## CUEDC2, CUE domain containing 2 in Sus scrofa

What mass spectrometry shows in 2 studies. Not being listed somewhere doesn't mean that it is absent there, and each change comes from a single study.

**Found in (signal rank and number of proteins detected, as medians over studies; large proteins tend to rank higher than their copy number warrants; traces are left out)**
skeletal muscle | no. 1900 of 3000 (1 study)
longissimus dorsi muscle | no. 3100 of 5100 (1 study)

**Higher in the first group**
longissimus dorsi muscle of large-body Lijiang pigs | 6 months vs 0 months old, large-body Lijiang pigs | 3.5x (n=3)
longissimus dorsi muscle of small-body Lijiang pigs | 6 months vs 0 months old, small-body Lijiang pigs | 2.3x (n=3)